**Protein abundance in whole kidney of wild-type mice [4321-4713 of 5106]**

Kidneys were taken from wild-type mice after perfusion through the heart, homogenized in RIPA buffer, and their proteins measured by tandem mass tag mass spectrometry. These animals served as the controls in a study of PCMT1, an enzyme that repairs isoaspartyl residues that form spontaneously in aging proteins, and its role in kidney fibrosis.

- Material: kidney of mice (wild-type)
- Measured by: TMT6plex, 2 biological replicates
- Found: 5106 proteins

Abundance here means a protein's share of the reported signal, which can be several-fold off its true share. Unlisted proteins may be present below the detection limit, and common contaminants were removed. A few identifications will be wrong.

gene	description	amount (ppm)
Ggh	Gamma-glutamyl hydrolase	4.3
Wdr26	WD repeat-containing protein 26	4.3
Stat5a	Signal transducer and activator of transcription 5A	4.3
Tmco1	Calcium load-activated calcium channel	4.2
Atp6v0a2	V-type proton ATPase 116 kDa subunit a 2	4.2
Ep300	Histone acetyltransferase p300	4.2
Ugt8	2-hydroxyacylsphingosine 1-beta-galactosyltransferase	4.2
Fkbp10	Peptidyl-prolyl cis-trans isomerase FKBP10	4.2
Itga8	Integrin alpha-8	4.2
Mettl2	tRNA N(3)-cytidine methyltransferase METTL2	4.1
Lyar	Cell growth-regulating nucleolar protein	4.1
Tmem256	Transmembrane protein 256	4.1
Trmt1l	tRNA (guanine(27)-N(2))-dimethyltransferase	4.1
Wwc2	Protein WWC2	4.1
Srrm2	Serine/arginine repetitive matrix protein 2	4.1
Ldah	Lipid droplet-associated hydrolase	4.1
Eef1a2	Elongation factor 1-alpha 2	4.1
Inpp5b	Type II inositol 1,4,5-trisphosphate 5-phosphatase	4.1
Dohh	Deoxyhypusine hydroxylase	4.1
Prkdc	DNA-dependent protein kinase catalytic subunit	4.1
Clcnkb	Chloride channel protein ClC-Kb	4.1
B4gat1	Beta-1,4-glucuronyltransferase 1	4.1
Hacd2	Very-long-chain (3R)-3-hydroxyacyl-CoA dehydratase 2	4.1
Dpf2	Zinc finger protein ubi-d4	4
Ahsa2	Activator of 90 kDa heat shock protein ATPase homolog 2	4
Cacna2d1	Voltage-dependent calcium channel subunit alpha-2/delta-1	4
Kdm5c	Lysine-specific demethylase 5C	4
Heatr3	HEAT repeat-containing protein 3	4
Ap4b1	AP-4 complex subunit beta-1	4
Slc44a3	Choline transporter-like protein 3	4
Sdsl	Serine dehydratase-like	4
Apoa5	Apolipoprotein A-V	4
Synj1	Synaptojanin-1	4
Atp6ap2	Renin receptor	4
Creg1	Protein CREG1	3.9
Cpsf3	Cleavage and polyadenylation specificity factor subunit 3	3.9
Ddo	D-aspartate oxidase	3.9
Hkdc1	Hexokinase HKDC1	3.9
Gnl3	Guanine nucleotide-binding protein-like 3	3.9
Sema4b	Semaphorin-4B	3.9
Capn5	Calpain-5	3.9
Rab4b	Ras-related protein Rab-4B	3.9
Snx15	Sorting nexin-15	3.9
Tada3	Transcriptional adapter 3	3.9
Ufl1	E3 UFM1-protein ligase 1	3.9
Tmem229a	Transmembrane protein 229A	3.9
Tor1aip2	Torsin-1A-interacting protein 2	3.9
Clock	Circadian locomoter output cycles protein kaput	3.8
Taok2	Serine/threonine-protein kinase TAO2	3.8
Spats2	Spermatogenesis-associated serine-rich protein 2	3.8
Rpp30	Ribonuclease P protein subunit p30	3.8
Tgfbrap1	Transforming growth factor-beta receptor-associated protein 1	3.8
Ift52	Intraflagellar transport protein 52 homolog	3.8
Pigo	GPI ethanolamine phosphate transferase 3, catalytic subunit	3.8
Wdr24	GATOR2 complex protein WDR24	3.8
Rhbdf1	Inactive rhomboid protein 1	3.8
Rsl1d1	Ribosomal L1 domain-containing protein 1	3.8
Cdh2	Cadherin-2	3.8
Dcun1d2	DCN1-like protein 2	3.8
Tmem106b	Transmembrane protein 106B	3.7
Ptger3	Prostaglandin E2 receptor EP3 subtype	3.7
Mapkap1	Target of rapamycin complex 2 subunit MAPKAP1	3.7
Akap7	A-kinase anchor protein 7 isoform gamma	3.7
Srcin1	SRC kinase signaling inhibitor 1	3.7
Rbm27	RNA-binding protein 27	3.7
Egln1	Egl nine homolog 1	3.7
Trdmt1	tRNA (cytosine(38)-C(5))-methyltransferase	3.7
Dusp22	Dual specificity protein phosphatase 22	3.7
Ddr1	Epithelial discoidin domain-containing receptor 1	3.7
Chlsn	Cholesin	3.7
Mycbp2	E3 ubiquitin-protein ligase MYCBP2	3.7
Syf2	Pre-mRNA-splicing factor SYF2	3.7
Dctpp1	dCTP pyrophosphatase 1	3.7
Mprip	Myosin phosphatase Rho-interacting protein	3.7
Thtpa	Thiamine-triphosphatase	3.7
Cpne2	Copine-2	3.7
Pcnt	Pericentrin	3.6
Mtm1	Myotubularin	3.6
Efnb2	Ephrin-B2	3.6
Mtmr3	Phosphatidylinositol-3,5-bisphosphate 3-phosphatase MTMR3	3.6
Kpna2	Importin subunit alpha-1	3.6
Evc	EvC complex member EVC	3.6
Pdzk1ip1	PDZK1-interacting protein 1	3.6
Col18a1	Collagen alpha-1(XVIII) chain	3.6
Smc2	Structural maintenance of chromosomes protein 2	3.6
Tbc1d2	TBC1 domain family member 2A	3.6
Dlg4	Disks large homolog 4	3.6
Ash2l	Set1/Ash2 histone methyltransferase complex subunit ASH2	3.6
Rnf170	E3 ubiquitin-protein ligase RNF170	3.6
Trp53i11	Tumor protein p53-inducible protein 11	3.5
Cdhr5	Cadherin-related family member 5	3.5
Rtf1	RNA polymerase-associated protein RTF1 homolog	3.5
Tmem9b	Transmembrane protein 9B	3.5
Entpd4	Ectonucleoside triphosphate diphosphohydrolase 4	3.5
Mtmr6	Phosphatidylinositol-3,5-bisphosphate 3-phosphatase MTMR6	3.5
Flnc	Filamin-C	3.5
Kif12	Kinesin-like protein KIF12	3.5
Tesk2	Dual specificity testis-specific protein kinase 2	3.5
Phlda2	Pleckstrin homology-like domain family A member 2	3.5
Myo9a	Unconventional myosin-IXa	3.5
Tbk1	Serine/threonine-protein kinase TBK1	3.5
Miga2	Mitoguardin 2	3.5
Tubgcp2	Gamma-tubulin complex component 2	3.5
Zc3h18	Zinc finger CCCH domain-containing protein 18	3.4
Septin14	Septin-14	3.4
Ctnna2	Catenin alpha-2	3.4
Bin3	Bridging integrator 3	3.4
Plau	Urokinase-type plasminogen activator	3.4
Zc2hc1a	Zinc finger C2HC domain-containing protein 1A	3.4
Mettl1	tRNA (guanine-N(7)-)-methyltransferase	3.4
Shank3	SH3 and multiple ankyrin repeat domains protein 3	3.4
Mrto4	mRNA turnover protein 4 homolog	3.4
Capn7	Calpain-7	3.4
Nectin1	Nectin-1	3.4
Pdk4	[Pyruvate dehydrogenase (acetyl-transferring)] kinase isozyme 4, mitochondrial	3.4
Dennd6a	Protein DENND6A	3.4
Olfml3	Olfactomedin-like protein 3	3.3
Ift140	Intraflagellar transport protein 140 homolog	3.3
Prph	Peripherin	3.3
Scrn1	Secernin-1	3.3
Pno1	RNA-binding protein PNO1	3.3
Mrpl30	Large ribosomal subunit protein uL30m	3.3
Gtf3c4	General transcription factor 3C polypeptide 4	3.3
Lzts3	Leucine zipper putative tumor suppressor 3	3.3
Ccdc102a	Coiled-coil domain-containing protein 102A	3.3
Riok1	Serine/threonine-protein kinase RIO1	3.2
Mta3	Metastasis-associated protein MTA3	3.2
Kank3	KN motif and ankyrin repeat domain-containing protein 3	3.2
Mpdz	Multiple PDZ domain protein	3.2
Pank3	Pantothenate kinase 3	3.2
Fam120c	Constitutive coactivator of PPAR-gamma-like protein 2	3.2
Ercc3	General transcription and DNA repair factor IIH helicase/translocase subunit XPB	3.2
Cyria	CYFIP-related Rac1 interactor A	3.2
Ntmt1	N-terminal Xaa-Pro-Lys N-methyltransferase 1	3.2
Arid1b	AT-rich interactive domain-containing protein 1B	3.2
Sh3d19	SH3 domain-containing protein 19	3.2
H2ac21	Histone H2A type 2-B	3.1
Nfx1	Transcriptional repressor NF-X1	3.1
Bcar3	Breast cancer anti-estrogen resistance protein 3 homolog	3.1
Dennd2b	DENN domain-containing protein 2B	3.1
Cracd	Capping protein-inhibiting regulator of actin dynamics	3.1
Agt	Angiotensinogen	3.1
Polr2h	DNA-directed RNA polymerases I, II, and III subunit RPABC3	3.1
Mapk12	Mitogen-activated protein kinase 12	3.1
Nol6	Nucleolar protein 6	3.1
Mnat1	CDK-activating kinase assembly factor MAT1	3.1
Mapk8	Mitogen-activated protein kinase 8	3.1
Git2	ARF GTPase-activating protein GIT2	3.1
Ifi204	Interferon-activable protein 204	3.1
Tmf1	TATA element modulatory factor	3.1
Cdadc1	Cytidine and dCMP deaminase domain-containing protein 1	3.1
Hbb-b2	Hemoglobin subunit beta-2	3.1
Prkcb	Protein kinase C beta type	3.1
Mcrip2	MAPK regulated corepressor interacting protein 2	3.1
Zc3hc1	Zinc finger C3HC-type protein 1	3
Cmc1	COX assembly mitochondrial protein homolog	3
Nudt3	Diphosphoinositol polyphosphate phosphohydrolase 1	3
Smg1	Serine/threonine-protein kinase SMG1	3
Epha3	Ephrin type-A receptor 3	3
Josd2	Josephin-2	3
Vma22	Vacuolar ATPase assembly protein VMA22	3
Kif2a	Kinesin-like protein KIF2A	3
Tmem119	Transmembrane protein 119	3
Tsen54	tRNA-splicing endonuclease subunit Sen54	3
Urgcp	Up-regulator of cell proliferation	3
Cfap36	Cilia- and flagella-associated protein 36	3
Apbb2	Amyloid beta precursor protein binding family B member 2	3
Hdac3	Histone deacetylase 3	3
Rasal1	RasGAP-activating-like protein 1	3
Mturn	Maturin	3
Dis3l	DIS3-like exonuclease 1	2.9
Cluap1	Clusterin-associated protein 1	2.9
Trio	Triple functional domain protein	2.9
Wdr45b	WD repeat domain phosphoinositide-interacting protein 3	2.9
Mgat3	Beta-1,4-mannosyl-glycoprotein 4-beta-N-acetylglucosaminyltransferase	2.9
Nefm	Neurofilament medium polypeptide	2.9
Clasp1	CLIP-associating protein 1	2.9
Smurf2	E3 ubiquitin-protein ligase SMURF2	2.9
Nbeal2	Neurobeachin-like protein 2	2.9
Nle1	Notchless protein homolog 1	2.9
Limd1	LIM domain-containing protein 1	2.9
Lrrc41	Leucine-rich repeat-containing protein 41	2.9
Rb1	Retinoblastoma-associated protein	2.9
Rnf31	E3 ubiquitin-protein ligase RNF31	2.8
Fntb	Protein farnesyltransferase subunit beta	2.8
Cdkn2aip	CDKN2A-interacting protein	2.8
Armc8	Armadillo repeat-containing protein 8	2.8
Tasor	Protein TASOR	2.8
Ddx3y	ATP-dependent RNA helicase DDX3Y	2.8
H1-3	Histone H1.3	2.8
Lamtor3	Ragulator complex protein LAMTOR3	2.7
Nvl	Nuclear valosin-containing protein-like	2.7
Tusc3	Dolichyl-diphosphooligosaccharide--protein glycosyltransferase subunit TUSC3	2.7
Bysl	Bystin	2.7
Parp9	Protein mono-ADP-ribosyltransferase PARP9	2.7
Arf3	ADP-ribosylation factor 3	2.7
Irf6	Interferon regulatory factor 6	2.7
Bad	Bcl2-associated agonist of cell death	2.7
Dhdds	Dehydrodolichyl diphosphate synthase complex subunit Dhdds	2.7
Ddx24	ATP-dependent RNA helicase DDX24	2.7
Ubr5	E3 ubiquitin-protein ligase UBR5	2.7
Sdhaf1	Succinate dehydrogenase assembly factor 1, mitochondrial	2.7
F8a1	40-kDa huntingtin-associated protein	2.7
Magi1	Membrane-associated guanylate kinase, WW and PDZ domain-containing protein 1	2.7
Sin3b	Paired amphipathic helix protein Sin3b	2.7
Toe1	Target of EGR1 protein 1	2.6
Zyg11b	Protein zyg-11 homolog B	2.6
Slc6a13	Sodium- and chloride-dependent GABA transporter 2	2.6
Impact	Protein IMPACT	2.6
Wdr81	WD repeat-containing protein 81	2.6
Mon1a	Vacuolar fusion protein MON1 homolog A	2.6
Ark2n	Protein ARK2N	2.6
Tmem59	Transmembrane protein 59	2.6
Wnk1	Serine/threonine-protein kinase WNK1	2.6
Wwp2	NEDD4-like E3 ubiquitin-protein ligase WWP2	2.6
Bmp2k	BMP-2-inducible protein kinase	2.6
Dtnbp1	Dysbindin	2.6
Actr6	Actin-related protein 6	2.6
Wapl	Wings apart-like protein homolog	2.6
Nr2f2	COUP transcription factor 2	2.6
Nfkb2	Nuclear factor NF-kappa-B p100 subunit	2.6
Rmnd5a	E3 ubiquitin-protein ligase RMND5A	2.6
Pold1	DNA polymerase delta catalytic subunit	2.6
Pip5k1c	Phosphatidylinositol 4-phosphate 5-kinase type-1 gamma	2.5
Zyx	Zyxin	2.5
Srpk1	SRSF protein kinase 1	2.5
Cmtm4	CKLF-like MARVEL transmembrane domain-containing protein 4	2.5
Gas6	Growth arrest-specific protein 6	2.5
Ppil2	RING-type E3 ubiquitin-protein ligase PPIL2	2.5
Dffa	DNA fragmentation factor subunit alpha	2.5
Tmem70	Transmembrane protein 70, mitochondrial	2.5
Smarcd3	SWI/SNF-related matrix-associated actin-dependent regulator of chromatin subfamily D member 3	2.5
Bltp2	Bridge-like lipid transfer protein family member 2	2.5
Eif2ak2	Interferon-induced, double-stranded RNA-activated protein kinase	2.5
Vmp1	Vacuole membrane protein 1	2.5
Tut7	Terminal uridylyltransferase 7	2.5
Pkd2	Polycystin-2	2.5
Bcr	Breakpoint cluster region protein	2.5
Sbno1	Protein strawberry notch homolog 1	2.5
Phka2	Phosphorylase b kinase regulatory subunit alpha, liver isoform	2.5
Endod1	Endonuclease domain-containing 1 protein	2.5
Gle1	mRNA export factor GLE1	2.5
Agpat4	1-acyl-sn-glycerol-3-phosphate acyltransferase delta	2.5
Traf2	TNF receptor-associated factor 2	2.5
Vti1a	Vesicle transport through interaction with t-SNAREs homolog 1A	2.4
Slc5a6	Sodium-dependent multivitamin transporter	2.4
Mrps26	Small ribosomal subunit protein mS26	2.4
Peds1	Plasmanylethanolamine desaturase 1	2.4
Chd1l	Chromodomain-helicase-DNA-binding protein 1-like	2.4
Dus2	tRNA-dihydrouridine(20) synthase [NAD(P)+]-like	2.4
Kpna1	Importin subunit alpha-5	2.4
Fgd5	FYVE, RhoGEF and PH domain-containing protein 5	2.4
Eif2ak3	Eukaryotic translation initiation factor 2-alpha kinase 3	2.4
Q8CCC3	Uncharacterized protein C12orf56 homolog	2.4
Parp12	Protein mono-ADP-ribosyltransferase PARP12	2.4
Fhip1b	FHF complex subunit HOOK-interacting protein 1B	2.4
Wdr41	WD repeat-containing protein 41	2.4
Gtf2e2	General transcription factor IIE subunit 2	2.4
Vhl	von Hippel-Lindau disease tumor suppressor	2.4
Ahctf1	Protein ELYS	2.4
Eral1	GTPase Era, mitochondrial	2.3
Arih2	E3 ubiquitin-protein ligase ARIH2	2.3
Saraf	Store-operated calcium entry-associated regulatory factor	2.3
Rnf181	E3 ubiquitin-protein ligase RNF181	2.3
Hgh1	Protein HGH1 homolog	2.3
Setd1b	Histone-lysine N-methyltransferase SETD1B	2.3
Ift25	Intraflagellar transport protein 25 homolog	2.3
Oas1a	2'-5'-oligoadenylate synthase 1A	2.3
Dnajc28	DnaJ homolog subfamily C member 28	2.3
Nefl	Neurofilament light polypeptide	2.3
Rptor	Regulatory-associated protein of mTOR	2.3
C2cd5	C2 domain-containing protein 5	2.3
Unkl	Putative E3 ubiquitin-protein ligase UNKL	2.3
Wdr43	WD repeat-containing protein 43	2.3
Igkc	Immunoglobulin kappa constant	2.3
Clcn2	Chloride channel protein 2	2.3
Dnajb9	DnaJ homolog subfamily B member 9	2.2
Rftn1	Raftlin	2.2
H3c1	Histone H3.1	2.2
Rap2c	Ras-related protein Rap-2c	2.2
Dnajc16	DnaJ homolog subfamily C member 16	2.2
Jchain	Immunoglobulin J chain	2.2
Slc2a13	Proton myo-inositol cotransporter	2.2
Rrp9	U3 small nucleolar RNA-interacting protein 2	2.2
Psen1	Presenilin-1	2.2
Nrp2	Neuropilin-2	2.2
Adipor1	Adiponectin receptor protein 1	2.2
Dph7	Diphthine methyltransferase	2.2
Kif13a	Kinesin-like protein KIF13A	2.2
Usp3	Ubiquitin carboxyl-terminal hydrolase 3	2.2
Rab2b	Ras-related protein Rab-2B	2.2
Anapc1	Anaphase-promoting complex subunit 1	2.2
Cdk4	Cyclin-dependent kinase 4	2.2
Ptcd1	Pentatricopeptide repeat-containing protein 1, mitochondrial	2.2
Slc12a6	Solute carrier family 12 member 6	2.2
Afm	Afamin	2.2
Trim47	E3 ubiquitin-protein ligase TRIM47	2.2
Ecm1	Extracellular matrix protein 1	2.2
Fem1al	Protein fem-1 homolog A-like	2.1
Uros	Uroporphyrinogen-III synthase	2.1
Rbm47	RNA-binding protein 47	2.1
Prkg1	cGMP-dependent protein kinase 1	2.1
Dtnb	Dystrobrevin beta	2.1
Ptprt	Receptor-type tyrosine-protein phosphatase T	2.1
Rab11fip2	Rab11 family-interacting protein 2	2.1
Rnaseh2b	Ribonuclease H2 subunit B	2.1
Tp53bp1	TP53-binding protein 1	2.1
Cep131	Centrosomal protein of 131 kDa	2.1
Ltn1	E3 ubiquitin-protein ligase listerin	2.1
Eloa	Elongin-A	2.1
IntS13	Integrator complex subunit 13	2
Abcb1a	ATP-dependent translocase ABCB1	2
Tmcc3	Transmembrane and coiled-coil domain protein 3	2
Rprd1a	Regulation of nuclear pre-mRNA domain-containing protein 1A	2
Tomm40l	Mitochondrial import receptor subunit TOM40B	2
Atpsckmt	ATP synthase subunit C lysine N-methyltransferase	2
Nop14	Nucleolar protein 14	2
Sos1	Son of sevenless homolog 1	2
Rbm34	RNA-binding protein 34	2
Gbp3	Guanylate-binding protein 3	2
Nudt16	U8 snoRNA-decapping enzyme	2
Slc4a10	Sodium-driven chloride bicarbonate exchanger	2
Mterf2	Transcription termination factor 2, mitochondrial	2
Septin5	Septin-5	2
Pde8a	High affinity cAMP-specific and IBMX-insensitive 3',5'-cyclic phosphodiesterase 8A	2
Golim4	Golgi integral membrane protein 4	1.9
Fcgr2	Low affinity immunoglobulin gamma Fc region receptor II	1.9
Agpat5	1-acyl-sn-glycerol-3-phosphate acyltransferase epsilon	1.9
Daam2	Disheveled-associated activator of morphogenesis 2	1.9
Oxr1	Oxidation resistance protein 1	1.9
Entpd2	Ectonucleoside triphosphate diphosphohydrolase 2	1.9
Axl	Tyrosine-protein kinase receptor UFO	1.9
Cops7b	COP9 signalosome complex subunit 7b	1.9
Pex16	Peroxisomal membrane protein PEX16	1.9
Plpp6	Polyisoprenoid diphosphate/phosphate phosphohydrolase PLPP6	1.9
Exosc1	Exosome complex component CSL4	1.9
Ep400	E1A-binding protein p400	1.9
Vps33a	Vacuolar protein sorting-associated protein 33A	1.9
Sypl2	Synaptophysin-like protein 2	1.9
Sfr1	Swi5-dependent recombination DNA repair protein 1 homolog	1.9
Sp3	Transcription factor Sp3	1.9
Mrfap1	MORF4 family-associated protein 1	1.9
Evl	Ena/VASP-like protein	1.9
Adamtsl4	ADAMTS-like protein 4	1.8
Thumpd2	U6 snRNA (guanine-N(2))-methyltransferase THUMPD2	1.8
Ncoa3	Nuclear receptor coactivator 3	1.8
Sipa1	Signal-induced proliferation-associated protein 1	1.8
Ints2	Integrator complex subunit 2	1.8
Nkap	NF-kappa-B-activating protein	1.8
Mcm3ap	Germinal-center associated nuclear protein	1.8
Rit1	GTP-binding protein Rit1	1.8
Celsr1	Cadherin EGF LAG seven-pass G-type receptor 1	1.8
Rnf123	E3 ubiquitin-protein ligase RNF123	1.8
Dync2li1	Cytoplasmic dynein 2 light intermediate chain 1	1.8
Tdg	G/T mismatch-specific thymine DNA glycosylase	1.8
Tuba8	Tubulin alpha-8 chain	1.8
Tmem143	Transmembrane protein 143	1.8
Tsc22d3	TSC22 domain family protein 3	1.8
Dgkz	Diacylglycerol kinase zeta	1.8
Raver1	Ribonucleoprotein PTB-binding 1	1.8
Lmbrd1	Lysosomal cobalamin transport escort protein LMBD1	1.8
Psme4	Proteasome activator complex subunit 4	1.8
Stard3nl	STARD3 N-terminal-like protein	1.8
Ttl	Tubulin--tyrosine ligase	1.8
Syvn1	E3 ubiquitin-protein ligase synoviolin	1.8
Rac2	Ras-related C3 botulinum toxin substrate 2	1.8
Ero1b	ERO1-like protein beta	1.8
Gnb5	Guanine nucleotide-binding protein subunit beta-5	1.7
Pold2	DNA polymerase delta subunit 2	1.7
Gpc4	Glypican-4	1.7
Rarres2	Retinoic acid receptor responder protein 2	1.7
Gtpbp8	GTP-binding protein 8	1.7
Taf6l	TAF6-like RNA polymerase II p300/CBP-associated factor-associated factor 65 kDa subunit 6L	1.7
Atp1a3	Sodium/potassium-transporting ATPase subunit alpha-3	1.7
Ubxn2b	UBX domain-containing protein 2B	1.7
Rsrc2	Arginine/serine-rich coiled-coil protein 2	1.7
Slco3a1	Solute carrier organic anion transporter family member 3A1	1.7
Brd7	Bromodomain-containing protein 7	1.7
Golph3l	Golgi phosphoprotein 3-like	1.7
Gtpbp3	5-taurinomethyluridine-[tRNA] synthase subunit GTPB3, mitochondrial	1.7
Ip6k1	Inositol hexakisphosphate kinase 1	1.7
Babam2	BRISC and BRCA1-A complex member 2	1.7
Scel	Sciellin	1.7
Dock4	Dedicator of cytokinesis protein 4	1.7
Akt1	RAC-alpha serine/threonine-protein kinase	1.7
Kpna6	Importin subunit alpha-7	1.7
Lpl	Lipoprotein lipase	1.7
Habp4	Intracellular hyaluronan-binding protein 4	1.7
Kmt2b	Histone-lysine N-methyltransferase 2B	1.7
Ergic3	Endoplasmic reticulum-Golgi intermediate compartment protein 3	1.7
Exosc4	Exosome complex component RRP41	1.6
C1qb	Complement C1q subcomponent subunit B	1.6
Polg	DNA polymerase subunit gamma-1	1.6